## Homo sapiens Gamma-enolase (ENO2) (entries 1 to 287 of 1150)

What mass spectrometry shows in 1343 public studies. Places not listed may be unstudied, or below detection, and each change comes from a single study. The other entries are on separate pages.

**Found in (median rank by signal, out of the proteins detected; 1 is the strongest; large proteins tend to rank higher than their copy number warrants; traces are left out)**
- dorsolateral prefrontal cortex — rank 15 of 2800 (1 study)
- entorhinal cortex — rank 24 of 4800 (1 study)
- cerebellum — rank 22 of 3700 (5 studies, 14 to 51)
- Purkinje cells — rank 22 of 3400 (1 study)
- perirhinal cortex — rank 27 of 4900 (1 study)
- occipital cortex — rank 24 of 3800 (1 study)
- temporal lobe — rank 24 of 3800 (1 study)
- medulla oblongata — rank 23 of 2900 (1 study)
- KKU-100 cells — rank 5 of 130 (1 study)
- retina — rank 28 of 4100 (2 studies, 13 to 44)
- parietal cortex — rank 29 of 3700 (1 study)
- neural retina — rank 14 of 810 (1 study)
- brain — rank 33 of 3800 (7 studies, 12 to 100)
- CA1 region of hippocampus — rank 39 of 5300 (1 study)
- frontal cortex — rank 34 of 3500 (6 studies, 18 to 81)
- amygdala — rank 24 of 1700 (1 study)
- COR-L24 cells — rank 59 of 8500 (1 study)
- hippocampus — rank 44 of 4100 (4 studies, 39 to 58)
- substantia nigra — rank 39 of 3200 (4 studies, 32 to 46)
- PeTa cells — rank 43 of 3700 (1 study)
- retinal pigment epithelium — rank 61 of 7100 (1 study)
- premotor cortex — rank 47 of 3700 (1 study)
- Huh1 cells — rank 60 of 5900 (2 studies, 44 to 76)
- iPSC-derived midbrain dopaminergic neurons — rank 66 of 6800 (2 studies, 65 to 67)
- BT12 cells — rank 39 of 2400 (1 study)
- mobilized peripheral blood CD34+ cells — rank 74 of 8300 (1 study)
- gingival fibroblasts (Homo sapiens with Human alphaherpesvirus 1) — rank 59 of 5200 (1 study)
- cerebellar cortex — rank 30 of 1100 (2 studies, 6 to 53)
- endometrium — rank 55 of 4000 (1 study)
- prefrontal cortex — rank 36 of 1600 (3 studies, 6 to 82)
- cerebral cortex — rank 60 of 4600 (6 studies, 25 to 150)
- high-grade glioma — rank 57 of 3500 (2 studies, 43 to 71)
- cortical organoids — rank 72 of 4800 (5 studies, 69 to 230)
- HEL cells — rank 77 of 5500 (1 study)
- subplate — rank 32 of 830 (1 study)
- dentate gyrus — rank 80 of 4900 (1 study)
- spinal cord — rank 33 of 820 (1 study)
- brain organoids (Homo sapiens with Oropouche virus) — rank 91 of 5200 (1 study)
- MKL-1 cells (Homo sapiens with Merkel cell polyomavirus) — rank 82 of 3900 (1 study)
- striatum — rank 39 of 840 (1 study)
- lymphoma cell lines — rank 130 of 9100 (1 study)
- white matter — rank 67 of 2000 (6 studies, 19 to 150)
- CHLA-266 cells — rank 79 of 2700 (1 study)
- gastric tumor tissue immune cells — rank 64 of 1600 (1 study)
- umbilical vein endothelial cells — rank 120 of 5400 (5 studies, 56 to 720)
- paraganglioma — rank 94 of 3500 (1 study)
- pluripotent stem cell-derived neurons — rank 100 of 4100 (1 study)
- gastric tumor tissue — rank 63 of 1500 (1 study)
- WaGa cells (Homo sapiens with Merkel cell polyomavirus) — rank 110 of 4200 (1 study)
- type 2 skeletal muscle fibers — rank 72 of 1900 (1 study)
- cerebellar white matter — rank 50 of 890 (1 study)
- motor cortex — rank 93 of 3000 (1 study)
- midbrain organoids — rank 110 of 4400 (2 studies, 41 to 180)
- TT cells — rank 150 of 8100 (1 study)
- middle temporal gyrus — rank 98 of 3200 (1 study)
- brainstem — rank 110 of 4000 (1 study)
- skeletal muscle — rank 85 of 2300 (14 studies, middle half 55 to 280)
- cortical neurons — rank 83 of 2200 (1 study)
- olfactory bulb — rank 100 of 3000 (2 studies, 32 to 170)
- iPSC-derived cortical neurons — rank 140 of 5500 (2 studies, 44 to 230)
- anus — rank 96 of 2600 (1 study)
- sensorimotor cortex — rank 110 of 3200 (1 study)
- medulloblastoma — rank 180 of 7700 (2 studies, 95 to 260)
- leukemic stem/progenitor cells — rank 180 of 7800 (1 study)
- UMRC-2 cells — rank 100 of 2400 (1 study)
- iris — rank 120 of 2800 (1 study)
- pancreatic cancer cell lines — rank 130 of 3500 (1 study)
- intestinal epithelial cell monolayers — rank 170 of 5500 (1 study)
- neurons — rank 170 of 5800 (1 study)
- iPSC-derived dopaminergic neurons — rank 220 of 8800 (1 study)
- HFE cells — rank 97 of 1700 (1 study)
- iPSC-derived neurons — rank 200 of 6800 (6 studies, 37 to 1600)
- cerebral organoids — rank 180 of 5400 (9 studies, middle half 80 to 230)
- Merkel cell carcinoma xenograft tumor (Homo sapiens with Mus musculus) — rank 260 of 11000 (1 study)
- skin-derived mast cells — rank 160 of 4100 (1 study)
- menstrual blood-derived mesenchymal stem cells — rank 100 of 1300 (1 study)
- EBC-1 cells — rank 200 of 5000 (2 studies, 49 to 350)
- HL-60 cells — rank 200 of 4600 (2 studies, 150 to 240)
- brain parenchyma — rank 70 of 570 (1 study)
- anterior lens capsule — rank 220 of 5500 (1 study)
- medulloblastoma tumor — rank 270 of 8300 (1 study)
- HSC-6 cells — rank 170 of 3200 (1 study)
- gastric tumor stroma — rank 120 of 1500 (1 study)
- dorsal subventricular zone — rank 85 of 770 (1 study)
- neuroblastoma cells — rank 120 of 1600 (3 studies, 61 to 360)
- BJ fibroblasts — rank 150 of 2500 (1 study)
- double-positive cells — rank 240 of 5800 (1 study)
- amnion — rank 140 of 2100 (1 study)
- RCC4 cells — rank 260 of 6300 (1 study)
- induced neurons — rank 250 of 5900 (5 studies, 91 to 1500)
- olfactory neuroepithelial cells — rank 180 of 2900 (1 study)
- astrocytes — rank 210 of 4000 (3 studies, 62 to 1900)
- cartilage chondrocytes — rank 190 of 3100 (1 study)
- stem cell-derived cardiomyocyte aggregates — rank 220 of 4000 (1 study)
- brain capillary — rank 70 of 390 (1 study)
- glioblastoma tumor — rank 210 of 3100 (1 study)
- adrenal medulla — rank 190 of 2400 (1 study)
- bile duct — rank 270 of 4600 (1 study)
- telencephalic organoids — rank 300 of 5900 (1 study)
- tear fluid — rank 170 of 1800 (3 studies, 160 to 1200)
- SCC-25 cells — rank 230 of 3300 (1 study)
- differentiated SH-SY5Y cells — rank 150 of 1300 (1 study)
- articular chondrocytes — rank 350 of 7200 (1 study)
- SiHa cells — rank 160 of 1400 (1 study)
- placenta — rank 220 of 2500 (1 study)
- thrombus — rank 180 of 1800 (2 studies, 68 to 300)
- pheochromocytoma cells — rank 260 of 3600 (1 study)
- naive pluripotent stem cells — rank 290 of 4300 (1 study)
- lateral ganglionic eminence — rank 120 of 770 (1 study)
- fibroblasts (Homo sapiens with human cytomegalovirus) — rank 360 of 6600 (1 study)
- type 1 skeletal muscle fibers — rank 190 of 1900 (1 study)
- brainstem organoids — rank 250 of 3000 (1 study)
- pancreatic neuroendocrine neoplasm — rank 380 of 7000 (1 study)
- heart — rank 240 of 2800 (5 studies, 94 to 1900)
- lens — rank 140 of 880 (2 studies, 100 to 170)
- melanoma tumor — rank 240 of 2700 (1 study)
- pancreatic β-like cell spheroids — rank 220 of 2400 (1 study)
- OVCAR-8 cells — rank 380 of 6000 (3 studies, 180 to 620)
- HD-MB03 cells — rank 320 of 4300 (2 studies, 98 to 540)
- differentiated neurons — rank 280 of 3200 (1 study)
- lung adenocarcinoma — rank 340 of 4800 (2 studies, 60 to 620)
- trigeminal ganglion — rank 230 of 2300 (1 study)
- hippocampal graft (Homo sapiens with Mus musculus) — rank 430 of 7600 (1 study)
- Ewing sarcoma cells — rank 420 of 7300 (1 study)
- HK-2 cells — rank 340 of 4600 (2 studies, 290 to 390)
- AC16 cells — rank 400 of 6500 (2 studies, 35 to 770)
- IMR-32 cells — rank 280 of 3200 (1 study)
- medial ganglionic eminence — rank 140 of 760 (1 study)
- NT2-D1 cells — rank 350 of 4800 (1 study)
- cerebral arteries — rank 110 of 430 (1 study)
- MM.1S cells — rank 390 of 5600 (8 studies, middle half 250 to 480)
- MAST109 cells — rank 490 of 8700 (1 study)
- 2102Ep cells — rank 300 of 3200 (1 study)
- A1847 cells — rank 350 of 4400 (1 study)
- thyroid — rank 240 of 1900 (3 studies, 150 to 390)
- HepAD38 cells — rank 360 of 4400 (1 study)
- SNU-387 cells — rank 430 of 6300 (2 studies, 42 to 830)
- KCNR cells — rank 510 of 8700 (1 study)
- BE(2)-C cells — rank 410 of 5400 (2 studies, 280 to 540)
- iPSC-derived neuronal cells — rank 490 of 7600 (1 study)
- MCF7-TR cells — rank 310 of 3100 (1 study)
- podocytes — rank 280 of 2400 (1 study)
- muscle-tendon tissue — rank 310 of 3000 (1 study)
- SeAx cells — rank 340 of 3500 (1 study)
- infrarenal aorta — rank 280 of 2300 (1 study)
- iPSC-derived midbrain progenitor cells — rank 470 of 6700 (1 study)
- iPSC-derived neural cells — rank 530 of 8300 (1 study)
- Mast97 cells — rank 550 of 8700 (1 study)
- cortical plate — rank 300 of 2600 (1 study)
- NUGC cells — rank 280 of 2200 (1 study)
- skeletal muscle organoids — rank 180 of 920 (1 study)
- ERα-CALUX cells — rank 420 of 4700 (1 study)
- iPSC-derived skeletal muscle cells — rank 210 of 1200 (1 study)
- HFFF2 cells (Homo sapiens with Human betaherpesvirus 5) — rank 520 of 6800 (1 study)
- H9 embryonic stem cells — rank 430 of 4600 (1 study)
- SK-N-BE(2)-C cells — rank 440 of 4700 (1 study)
- adipose tissue mast cells — rank 350 of 3000 (1 study)
- AML cells — rank 490 of 5700 (2 studies, 120 to 870)
- temporal cortex — rank 450 of 4800 (2 studies, 120 to 780)
- colon cancer cells — rank 510 of 6100 (1 study)
- C-33 A cells — rank 240 of 1400 (1 study)
- MDA-MB-436 cells — rank 270 of 1600 (1 study)
- granulosa cells — rank 420 of 4000 (4 studies, 310 to 500)
- RPE1 cells — rank 410 of 3800 (4 studies, 170 to 830)
- transplanted colon organoids — rank 460 of 4700 (1 study)
- Caki-2 cells — rank 310 of 2100 (2 studies, 250 to 360)
- vitreous humor — rank 160 of 550 (2 studies, 110 to 200)
- glioblastoma cells — rank 470 of 4800 (6 studies, 130 to 1400)
- MCF10A cells — rank 510 of 5600 (5 studies, 43 to 3700)
- UPMM3 cells — rank 390 of 3200 (1 study)
- NB1 cells — rank 640 of 8300 (2 studies, 480 to 790)
- epiretinal membrane — rank 240 of 1200 (1 study)
- SH-SY5Y cells — rank 590 of 7100 (16 studies, middle half 300 to 830)
- carotid artery — rank 330 of 2200 (1 study)
- PC-3 cells — rank 560 of 6400 (9 studies, middle half 370 to 810)
- frontal lobe — rank 390 of 3000 (1 study)
- myoblasts (Homo sapiens with Zika virus) — rank 420 of 3300 (1 study)
- hTERT RPE-1 cells — rank 630 of 7100 (3 studies, 490 to 790)
- meninges — rank 390 of 2800 (2 studies, 94 to 690)
- appendix — rank 340 of 2000 (1 study)
- LPS141 cells — rank 610 of 6600 (1 study)
- iPSC-derived retinal pigment epithelium — rank 650 of 7600 (1 study)
- induced regulatory T cells — rank 450 of 3500 (1 study)
- adrenal gland — rank 610 of 6300 (3 studies, 590 to 2700)
- pancreatic islets — rank 530 of 4700 (3 studies, 350 to 3200)
- intestinal organoid monolayers (Homo sapiens with microbial community) — rank 620 of 6300 (1 study)
- enteroids — rank 620 of 6300 (1 study)
- SK-MEL-239 cells — rank 540 of 4700 (1 study)
- ARPE-19 cells — rank 640 of 6600 (2 studies, 410 to 870)
- lymph node perfusate — rank 310 of 1500 (1 study)
- skin mast cells — rank 440 of 2900 (1 study)
- Jurkat cells — rank 600 of 5600 (19 studies, middle half 460 to 940)
- cerebral thrombus — rank 190 of 530 (1 study)
- dental pulp — rank 240 of 870 (1 study)
- GAMG cells — rank 680 of 7000 (2 studies, 440 to 910)
- cartilage — rank 200 of 620 (1 study)
- pluripotent stem cells — rank 620 of 5600 (1 study)
- 22Rv1 cells — rank 600 of 5100 (8 studies, middle half 450 to 790)
- mitral valve — rank 450 of 3000 (1 study)
- sural nerve — rank 250 of 920 (1 study)
- 451Lu cells — rank 530 of 4000 (1 study)
- fibroblasts — rank 580 of 4700 (5 studies, 540 to 2500)
- NCI-H660 cells — rank 820 of 9500 (1 study)
- memory T cells — rank 640 of 5500 (1 study)
- naive T cells — rank 630 of 5400 (1 study)
- stem cell-derived cerebral organoids — rank 640 of 5600 (1 study)
- sweat — rank 260 of 920 (2 studies, 250 to 270)
- colon submucosa/wall — rank 470 of 3000 (1 study)
- LP-1 cells — rank 780 of 8100 (1 study)
- iPSC-derived cardiomyocytes — rank 680 of 6000 (7 studies, 270 to 1600)
- D283 Med cells — rank 860 of 9600 (1 study)
- skin dermal-epidermal junction — rank 270 of 920 (1 study)
- SK-MEL-147 cells — rank 790 of 8000 (1 study)
- seminal vesicle — rank 380 of 1800 (1 study)
- outer annulus fibrosus — rank 350 of 1500 (1 study)
- femoral artery — rank 540 of 3600 (1 study)
- neuroepithelial stem cells — rank 520 of 3200 (1 study)
- subcutaneous adipose tissue — rank 640 of 4800 (2 studies, 260 to 1000)
- DAOY cells — rank 710 of 5900 (2 studies, 260 to 1200)
- SK-N-BE(2) cells (Homo sapiens with Human alphaherpesvirus 3) — rank 690 of 5600 (1 study)
- SCC61 cells — rank 540 of 3300 (1 study)
- K029A cells — rank 760 of 6600 (1 study)
- prostate — rank 480 of 2500 (4 studies, 250 to 2100)
- LX-2 cells — rank 810 of 7300 (2 studies, 810 to 820)
- A673 cells — rank 730 of 5900 (2 studies, 410 to 1100)
- DKFZ-BT66 cells — rank 720 of 5700 (1 study)
- MD55A3 cells — rank 830 of 7700 (1 study)
- choroid plexus organoids — rank 760 of 6300 (1 study)
- HFE145 cells — rank 470 of 2400 (1 study)
- HUVEC-CS cells — rank 740 of 5900 (1 study)
- platelets — rank 540 of 3100 (7 studies, 210 to 830)
- A549-ACE2 cells (Homo sapiens with Severe acute respiratory syndrome-related coronavirus) — rank 730 of 5700 (1 study)
- patient-derived glioblastoma cells — rank 620 of 4100 (1 study)
- prostate cancer organoids — rank 820 of 7100 (1 study)
- activated CD4+ T cells — rank 580 of 3400 (1 study)
- RKO cells — rank 750 of 5600 (8 studies, middle half 560 to 970)
- oral squamous cell carcinoma — rank 680 of 4600 (1 study)
- HCA2 fibroblasts — rank 450 of 2000 (1 study)
- JJN-3 cells — rank 940 of 8400 (1 study)
- CD4+ CAR-T cells — rank 730 of 5100 (1 study)
- teratoma — rank 600 of 3400 (1 study)
- decidua — rank 450 of 1900 (1 study)
- T cells — rank 630 of 3700 (7 studies, 370 to 1100)
- iPSC-derived astrocytes (Homo sapiens with JC polyomavirus) — rank 900 of 7600 (1 study)
- dental pulp stem cells — rank 680 of 4400 (1 study)
- inner annulus fibrosus — rank 320 of 970 (1 study)
- thoracic aorta — rank 860 of 6800 (1 study)
- chronic lymphocytic leukemia cells — rank 650 of 3800 (3 studies, 71 to 1200)
- AMO-1 cells — rank 660 of 3900 (2 studies, 390 to 940)
- lentoid bodies — rank 990 of 8700 (1 study)
- U-87 MG cells — rank 770 of 5200 (4 studies, 180 to 1200)
- SK-N-SH cells (Homo sapiens with West Nile virus) — rank 600 of 3200 (1 study)
- coronary artery — rank 320 of 880 (1 study)
- SK-N-SH cells (Homo sapiens with Japanese encephalitis virus) — rank 610 of 3200 (1 study)
- KM12C cells — rank 880 of 6800 (1 study)
- neural progenitor cells — rank 870 of 6500 (4 studies, 360 to 2600)
- SK-N-BE(2) cells — rank 880 of 6600 (2 studies, 650 to 1100)
- diffuse intrinsic pontine glioma cells — rank 560 of 2600 (1 study)
- SQ20B cells — rank 620 of 3200 (1 study)
- myotubes — rank 640 of 3500 (2 studies, 320 to 970)
- aqueous humor — rank 330 of 900 (4 studies, 180 to 600)
- differentiated neural progenitor cells — rank 850 of 5900 (1 study)
- left atrium — rank 810 of 5300 (1 study)
- peripheral nerve — rank 240 of 450 (1 study)
- neural stem cell spheroids — rank 580 of 2600 (1 study)
- LGG275 astrocytoma cells — rank 820 of 5300 (1 study)
- carotid atherosclerotic plaque — rank 620 of 3000 (2 studies, 300 to 950)
- NT2 cells — rank 890 of 6100 (2 studies, 400 to 1400)
- CD4+ T cells — rank 590 of 2700 (3 studies, 500 to 740)
- AC16 cells (Homo sapiens with Severe acute respiratory syndrome coronavirus 2) — rank 760 of 4400 (1 study)
- red blood cells — rank 290 of 620 (6 studies, 190 to 600)
- blood platelets — rank 590 of 2600 (4 studies, 410 to 1000)
- microglia — rank 990 of 7200 (1 study)
- ocular surface — rank 470 of 1600 (1 study)
- Ewing sarcoma xenograft tumors (Homo sapiens with Mus musculus) — rank 880 of 5600 (1 study)
- NCI-H929 cells — rank 1100 of 8500 (1 study)
- cerebrospinal fluid — rank 350 of 860 (24 studies, middle half 310 to 450)
- bone marrow stromal stem cells — rank 720 of 3700 (1 study)
- placenta barrier model — rank 1000 of 7000 (1 study)
- metastatic pancreatic ductal adenocarcinoma tumor — rank 1000 of 7000 (1 study)
- melanoma — rank 1000 of 7300 (3 studies, 600 to 1300)
- RPTEC/TERT1 cells — rank 760 of 4000 (1 study)
- lymphoblastoid cells — rank 720 of 3600 (2 studies, 550 to 900)
- right atrium — rank 870 of 5200 (2 studies, 580 to 1200)
- HK-2 cells (Homo sapiens with Severe acute respiratory syndrome coronavirus 2) — rank 800 of 4300 (1 study)
- cancer-associated fibroblasts — rank 1000 of 6700 (2 studies, 640 to 1400)
- KM12SM cells — rank 1000 of 6700 (1 study)